# Protein Syd (syd) in Escherichia coli [P0A8U0]

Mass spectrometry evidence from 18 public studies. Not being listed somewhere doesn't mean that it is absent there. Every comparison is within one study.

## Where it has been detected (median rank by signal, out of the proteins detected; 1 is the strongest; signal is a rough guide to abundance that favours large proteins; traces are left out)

- cultured cells (Escherichia coli with Escherichia virus T7)  rank 1400 of 2700 (1 study)
- cultured cells  rank 1400 of 2100 (12 studies, middle half 1200 to 1400)
- biofilm  rank 1600 of 2500 (1 study)
- cultured cells (Escherichia coli with Escherichia phage hildybeyeler)  rank 1500 of 2400 (1 study)

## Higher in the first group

- Escherichia coli ATCC 25922 grown to early stationary phase in Mueller-Hinton broth | nitroxoline-resistant mutant M7 vs wild type | 1.7x (n=4)

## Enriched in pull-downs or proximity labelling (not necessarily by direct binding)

- TALON pull-downs of membrane extracts from Escherichia coli BL21 cells overexpressing SecYEG | His-tagged SecYEG pull-down vs untagged SecYEG control, without cross-linking | quantified only in SecY-His bait (n=4)
- anti-FLAG pull-downs of peptidisc-reconstituted membrane proteome from Escherichia coli K-12 cells | SecY-SPA pull-down vs control pull-down | quantified only in SecY bait (n=3)
- probe-labelled Escherichia coli K-12 cells, avidin pull-down | probe A-PM-P2 50 µM vs DMSO | quantified only in probe 50 µM (n=4)